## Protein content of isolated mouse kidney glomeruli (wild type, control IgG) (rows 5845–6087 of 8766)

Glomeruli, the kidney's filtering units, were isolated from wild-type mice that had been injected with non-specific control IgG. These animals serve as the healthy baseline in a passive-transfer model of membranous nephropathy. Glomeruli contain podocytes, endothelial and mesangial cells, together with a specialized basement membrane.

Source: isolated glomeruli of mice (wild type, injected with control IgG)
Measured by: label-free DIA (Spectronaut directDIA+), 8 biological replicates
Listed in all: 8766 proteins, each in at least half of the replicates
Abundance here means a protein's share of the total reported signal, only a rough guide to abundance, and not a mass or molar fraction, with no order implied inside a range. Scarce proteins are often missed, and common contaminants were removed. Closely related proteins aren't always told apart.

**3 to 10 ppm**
gene_name,accession,protein
Abcc3,B2RX12,ATP-binding cassette sub-family C member 3
Abhd11,Q8K4F5,sn-1-specific diacylglycerol lipase ABHD11
Abracl,Q4KML4,Costars family protein ABRACL
Abt1,Q9QYL7,Activator of basal transcription 1
Actr3b,Q641P0,Actin-related protein 3B
Adat3,Q6PAT0,Probable inactive tRNA-specific adenosine deaminase-like protein 3
Aldh18a1,Q9Z110,Delta-1-pyrroline-5-carboxylate synthase
Alg14,Q9D081,UDP-N-acetylglucosamine transferase subunit ALG14
Alg3,Q8K2A8,"Dol-P-Man:Man(5)GlcNAc(2)-PP-Dol alpha-1,3-mannosyltransferase"
Anapc10,Q8K2H6,Anaphase-promoting complex subunit 10
Ankrd50,A6H6J9,Ankyrin repeat domain 50
Apba3,O88888,Amyloid-beta A4 precursor protein-binding family A member 3
Appbp2,Q9DAX9,Amyloid protein-binding protein 2
Arhgap10,Q6Y5D8,Rho GTPase-activating protein 10
Arhgef3,Q91X46,Rho guanine nucleotide exchange factor 3
Arnt,P53762,Aryl hydrocarbon receptor nuclear translocator
Ascc2,Q91WR3,Activating signal cointegrator 1 complex subunit 2
Ash1l,Q99MY8,Histone-lysine N-methyltransferase ASH1L
Atf2,P16951,Cyclic AMP-dependent transcription factor ATF-2
Atf7ip,Q7TT18,Activating transcription factor 7-interacting protein 1
Atg4b,Q8BGE6,Cysteine protease ATG4B
Bcl9l,Q67FY2,B-cell CLL/lymphoma 9-like protein
Bltp2,Q5SYL3,Bridge-like lipid transfer protein family member 2
Brd7,O88665,Bromodomain-containing protein 7
Bud23,Q9CY21,18S rRNA (guanine-N(7))-methyltransferase
C1s1,Q8CG14,Complement C1s-1 subcomponent
C5,P06684,Complement C5
Cbfb,Q08024,Core-binding factor subunit beta
Ccdc124,Q9D8X2,Coiled-coil domain-containing protein 124
Ccdc85b,Q6PDY0,Coiled-coil domain-containing protein 85B
Ccser2,Q3UHI0,Serine-rich coiled-coil domain-containing protein 2
Cdc26,Q99JP4,Anaphase-promoting complex subunit CDC26
Cdc27,A2A6Q5,Cell division cycle protein 27 homolog
Chtop,Q9CY57,Chromatin target of PRMT1 protein
Cmc2,Q8K199,COX assembly mitochondrial protein 2 homolog
Cmss1,Q9CZT6,Protein CMSS1
Commd8,Q9CZG3,COMM domain-containing protein 8
Commd9,Q8K2Q0,COMM domain-containing protein 9
Coq5,Q9CXI0,"2-methoxy-6-polyprenyl-1,4-benzoquinol methylase, mitochondrial"
Coq7,P97478,"NADPH-dependent 3-demethoxyubiquinone 3-hydroxylase, mitochondrial"
Coq8a,Q60936,"Atypical kinase COQ8A, mitochondrial"
Cwc27,Q3TKY6,Spliceosome-associated protein CWC27 homolog
Cx3cl1,O35188,Fractalkine
D8Ertd738e,Q8R1F0,Leydig cell tumor 10 kDa protein homolog
Dgcr8,Q9EQM6,Microprocessor complex subunit DGCR8
Dgka,O88673,Diacylglycerol kinase alpha
Dhx37,Q6NZL1,DEAH (Asp-Glu-Ala-His) box polypeptide 37
Dhx57,Q6P5D3,Putative ATP-dependent RNA helicase DHX57
Dus2,Q9D7B1,tRNA-dihydrouridine(20) synthase [NAD(P)+]-like
Dusp23,Q6NT99,Dual specificity protein phosphatase 23
E2f4,Q8R0K9,Transcription factor E2F4
Ehbp1,Q69ZW3,EH domain-binding protein 1
Ephb1,Q8CBF3,Ephrin type-B receptor 1
Ercc3,P49135,General transcription and DNA repair factor IIH helicase/translocase subunit XPB
Etv3,Q8R4Z4,ETS translocation variant 3
Evl,P70429,Ena/VASP-like protein
F8a1,Q00558,40-kDa huntingtin-associated protein
Fam151a,Q8QZW3,Protein FAM151A
Fam171a2,A2A699,Protein FAM171A2
Fat4,Q2PZL6,Protocadherin Fat 4
Fem1aa,Q9Z2G1,Protein fem-1 homolog A-A
Fhip1a,Q505K2,FHF complex subunit HOOK-interacting protein 1A
Frmd4a,Q8BIE6,FERM domain-containing protein 4A
Galns,Q571E4,N-acetylgalactosamine-6-sulfatase
Galt,Q03249,Galactose-1-phosphate uridylyltransferase
Gdap2,Q9DBL2,Ganglioside-induced differentiation-associated protein 2
Ggcx,Q9QYC7,Vitamin K-dependent gamma-carboxylase
Ggh,Q9Z0L8,Gamma-glutamyl hydrolase
Gm20812,J3QPZ4,"Predicted gene, 20812"
Gng12,Q9DAS9,Guanine nucleotide-binding protein G(I)/G(S)/G(O) subunit gamma-12
Gnl3l,Q6PGG6,Guanine nucleotide-binding protein-like 3-like protein
Golph3l,Q8R088,Golgi phosphoprotein 3-like
Gpatch8,A2A6A1,G patch domain-containing protein 8
Grk4,O70291,G protein-coupled receptor kinase 4
Guf1,Q8C3X4,"Translation factor Guf1, mitochondrial"
H2-M3,Q31093,"Histocompatibility 2, M region locus 3"
Haus5,Q9D786,HAUS augmin-like complex subunit 5
Hdac3,O88895,Histone deacetylase 3
Hira,Q61666,Protein HIRA
Hsd3b2,P26149,3 beta-hydroxysteroid dehydrogenase/Delta 5-->4-isomerase type 2
Hsf1,P38532,Heat shock factor protein 1
Hus1,Q8BQY8,Checkpoint protein HUS1
Ibtk,Q6ZPR6,Inhibitor of Bruton tyrosine kinase
Ica1,P97411,Islet cell autoantigen 1
Ift20,Q61025,Intraflagellar transport protein 20 homolog
Ighv1-67,A0A075B5X6,Immunoglobulin heavy variable V1-67
Il17ra,Q60943,Interleukin-17 receptor A
Imp3,Q921Y2,U3 small nucleolar ribonucleoprotein protein IMP3
Imp4,Q8VHZ7,U3 small nucleolar ribonucleoprotein protein IMP4
Ints14,Q8R3P6,Integrator complex subunit 14
Ints6,Q6PCM2,Integrator complex subunit 6
Iqce,Q6PCQ0,IQ domain-containing protein E
Itih4,A6X935,"Inter alpha-trypsin inhibitor, heavy chain 4"
Kiaa0319l,Q8K135,Dyslexia-associated protein KIAA0319-like protein
Kifc3,O35231,Kinesin-like protein KIFC3
Klhdc4,Q921I2,Kelch domain-containing protein 4
Kpna2,P52293,Importin subunit alpha-1
Leng1,Q9DB98,Leukocyte receptor cluster member 1 homolog
Leprot,O89013,Leptin receptor gene-related protein
Lrrc58,Q3UGP9,Leucine-rich repeat-containing protein 58
Lsm6,P62313,U6 snRNA-associated Sm-like protein LSm6
Magi3,Q9EQJ9,"Membrane-associated guanylate kinase, WW and PDZ domain-containing protein 3"
Map7,O88735,Ensconsin
Maz,P56671,Myc-associated zinc finger protein
Mb21d2,Q8C525,Nucleotidyltransferase MB21D2
Mbd3,Q9Z2D8,Methyl-CpG-binding domain protein 3
Mcm2,P97310,DNA replication licensing factor MCM2
Mcmbp,Q8R3C0,Mini-chromosome maintenance complex-binding protein
Mex3d,Q3UE17,RNA-binding protein MEX3D
Mfsd1,Q9DC37,Lysosomal dipeptide transporter MFSD1
Mif4gd,Q3UBZ5,MIF4G domain-containing protein
Miga2,Q8BK03,Mitoguardin 2
Mindy2,Q6PDI6,Ubiquitin carboxyl-terminal hydrolase MINDY-2
Mon1a,Q6PDG8,Vacuolar fusion protein MON1 homolog A
Mpzl1,Q3TEW6,Myelin protein zero-like protein 1
Mrpl14,Q9D1I6,Large ribosomal subunit protein uL14m
Mrpl16,Q99N93,Large ribosomal subunit protein uL16m
Mrpl20,Q9CQL4,Large ribosomal subunit protein bL20m
Mrpl40,Q9Z2Q5,Large ribosomal subunit protein mL40
Msl1,Q6PDM1,Male-specific lethal 1 homolog
Msl2,Q69ZF8,E3 ubiquitin-protein ligase MSL2
Mup2,P11589,Major urinary protein 2
Mybpc3,O70468,"Myosin-binding protein C, cardiac-type"
Naa20,P61600,N-alpha-acetyltransferase 20
Nabp2,Q8R2Y9,SOSS complex subunit B1
Ndel1,Q9ERR1,Nuclear distribution protein nudE-like 1
Ndufa3,Q9CQ91,NADH dehydrogenase [ubiquinone] 1 alpha subcomplex subunit 3
Nefl,P08551,Neurofilament light polypeptide
Nelfe,P19426,Negative elongation factor E
Nfat5,Q9WV30,Nuclear factor of activated T-cells 5
Nfia,Q02780,Nuclear factor 1 A-type
Nfyb,P63139,Nuclear transcription factor Y subunit beta
Nhp2,Q9CRB2,H/ACA ribonucleoprotein complex subunit 2
Nhsl2,B1AXH1,NHS-like protein 2
Nmd3,Q99L48,60S ribosomal export protein NMD3
Nmnat3,Q99JR6,Nicotinamide/nicotinic acid mononucleotide adenylyltransferase 3
Npr2,Q6VVW5,Atrial natriuretic peptide receptor 2
Nrbp2,Q91V36,Nuclear receptor-binding protein 2
Nrde2,Q80XC6,Nuclear exosome regulator NRDE2
Nsmce3,Q9CPR8,Non-structural maintenance of chromosomes element 3 homolog
P01806,P01806,Ig heavy chain V region 441
Pacc1,Q9D771,Proton-activated chloride channel
Patl1,Q3TC46,Protein PAT1 homolog 1
Pdgfb,P31240,Platelet-derived growth factor subunit B
Pex10,B1AUE5,Peroxisome biogenesis factor 10
Phc3,Q8CHP6,Polyhomeotic-like protein 3
Phgdh,Q61753,D-3-phosphoglycerate dehydrogenase
Pla2g6,P97819,85/88 kDa calcium-independent phospholipase A2
Plekhm2,Q80TQ5,Pleckstrin homology domain-containing family M member 2
Poc5,Q9DBS8,Centrosomal protein POC5
Pold1,P52431,DNA polymerase delta catalytic subunit
Pop4,Q9CR08,Ribonuclease P protein subunit p29
Ppp1r37,Q8BKR5,Protein phosphatase 1 regulatory subunit 37
Prdm11,A2AGX3,PR domain-containing protein 11
Prkaa2,Q8BRK8,5'-AMP-activated protein kinase catalytic subunit alpha-2
Prkx,Q922R0,cAMP-dependent protein kinase catalytic subunit PRKX
Prph,P15331,Peripherin
Psat1,Q99K85,Phosphoserine aminotransferase
Ptcd1,Q8C2E4,"Pentatricopeptide repeat-containing protein 1, mitochondrial"
Ptgfrn,Q9WV91,Prostaglandin F2 receptor negative regulator
Pth1r,P41593,Parathyroid hormone/parathyroid hormone-related peptide receptor
Q8K039,Q8K039,Uncharacterized protein KIAA1143 homolog
Q8VE95,Q8VE95,UPF0598 protein C8orf82 homolog
Qpctl,Q8BH73,Glutaminyl-peptide cyclotransferase-like protein
Rab11fip1,Q9D620,Rab11 family-interacting protein 1
Rab13,Q9DD03,Ras-related protein Rab-13
Rab2b,P59279,Ras-related protein Rab-2B
Rab3il1,Q8VDV3,Guanine nucleotide exchange factor for Rab-3A
Rarg,P18911,Retinoic acid receptor gamma
Rarres2,Q9DD06,Retinoic acid receptor responder protein 2
Rbm12b1,Q80YR9,RNA-binding protein 12B-A
Rbm47,Q91WT8,RNA-binding protein 47
Rexo1,Q7TT28,RNA exonuclease 1 homolog
Rgp1,Q8BHT7,RAB6A-GEF complex partner protein 2
Rngtt,O55236,mRNA-capping enzyme
Rplp1,P47955,Large ribosomal subunit protein P1
Rrs1,Q9CYH6,Ribosome biogenesis regulatory protein homolog
Rxrb,P28704,Retinoic acid receptor RXR-beta
Scaf8,Q6DID3,SR-related and CTD-associated factor 8
Sdhaf4,Q8BTE0,"Succinate dehydrogenase assembly factor 4, mitochondrial"
Seh1l,Q8R2U0,Nucleoporin SEH1
Sema7a,Q9QUR8,Semaphorin-7A
Senp3,Q9EP97,Sentrin-specific protease 3
Serinc5,Q8BHJ6,Serine incorporator 5
Serpina3m,Q03734,Serine protease inhibitor A3M
Sh3d19,Q91X43,SH3 domain-containing protein 19
Sh3rf1,Q69ZI1,E3 ubiquitin-protein ligase SH3RF1
Shank2,Q80Z38,SH3 and multiple ankyrin repeat domains protein 2
Shprh,Q7TPQ3,E3 ubiquitin-protein ligase SHPRH
Slc25a51,Q5HZI9,Mitochondrial nicotinamide adenine dinucleotide transporter SLC25A51
Slc2a3,P32037,"Solute carrier family 2, facilitated glucose transporter member 3"
Slc30a9,Q5IRJ6,"Proton-coupled zinc antiporter SLC30A9, mitochondrial"
Slc5a10,Q5SWY8,Sodium/mannose cotransporter SLC5A10
Slc5a11,Q8K0E3,Sodium/myo-inositol cotransporter 2
Smg7,Q5RJH6,Nonsense-mediated mRNA decay factor SMG7
Snap47,Q8R570,Synaptosomal-associated protein 47
Snx29,Q9D3S3,Sorting nexin-29
Sp140,Q6NSQ5,Sp140 nuclear body protein
Spats2l,Q91WJ7,SPATS2-like protein
Srf,Q9JM73,Serum response factor
Stk38l,Q7TSE6,Serine/threonine-protein kinase 38-like
Sult1a1,P52840,Sulfotransferase 1A1
Sumf2,Q8BPG6,Inactive C-alpha-formylglycine-generating enzyme 2
Synrg,Q5SV85,Synergin gamma
Tbc1d4,Q8BYJ6,TBC1 domain family member 4
Tctn2,Q2MV57,Tectonic-2
Tle3,Q08122,Transducin-like enhancer protein 3
Tm7sf3,Q9CRG1,Transmembrane 7 superfamily member 3
Tmem119,Q8R138,Transmembrane protein 119
Tmem120a,Q8C1E7,Transmembrane protein 120A
Tmem131,O70472,Transmembrane protein 131
Tmem222,Q8BVA2,Transmembrane protein 222
Tmem87a,Q8BXN9,Transmembrane protein 87A
Tnfrsf14,Q80WM9,Tumor necrosis factor receptor superfamily member 14
Tnfrsf23,Q9ER63,Tumor necrosis factor receptor superfamily member 23
Tnk2,O54967,Activated CDC42 kinase 1
Traf2,P39429,TNF receptor-associated factor 2
Trim16,Q99PP9,Tripartite motif-containing protein 16
Trpv4,Q9EPK8,Transient receptor potential cation channel subfamily V member 4
Tulp3,O88413,Tubby-related protein 3
Tusc2,Q9WVF8,Tumor suppressor candidate 2
Txn2,P97493,"Thioredoxin, mitochondrial"
Tyw5,A2RSX7,tRNA wybutosine-synthesizing protein 5
Ube2j2,Q6P073,Ubiquitin-conjugating enzyme E2 J2
Ugt2b37,Q8VCN3,UDP-glucuronosyltransferase
Uqcc4,Q6RUT7,Ubiquinol-cytochrome c reductase complex assembly factor 4
Usp48,Q3V0C5,Ubiquitin carboxyl-terminal hydrolase 48
Vipas39,Q8BGQ1,Spermatogenesis-defective protein 39 homolog
Vldlr,P98156,Very low-density lipoprotein receptor
Wars2,Q9CYK1,"Tryptophan--tRNA ligase, mitochondrial"
Wbp4,Q61048,WW domain-binding protein 4
Wdr55,Q9CX97,WD repeat-containing protein 55
Wdr59,Q8C0M0,GATOR2 complex protein WDR59
Wdr6,Q99ME2,tRNA (34-2'-O)-methyltransferase regulator WDR6
Xrcc1,Q60596,DNA repair protein XRCC1
Yju2,Q9D6J3,Splicing factor YJU2
Ypel5,P62700,Protein yippee-like 5
Zfp869,Q9DC47,Zinc finger protein 869
Znf516,Q7TSH3,Zinc finger protein 516
Zng1,Q8VEH6,Zinc-regulated GTPase metalloprotein activator 1
Znrd2,P56873,Protein ZNRD2
Zranb2,Q9R020,Zinc finger Ran-binding domain-containing protein 2
Zyg11b,Q3UFS0,Protein zyg-11 homolog B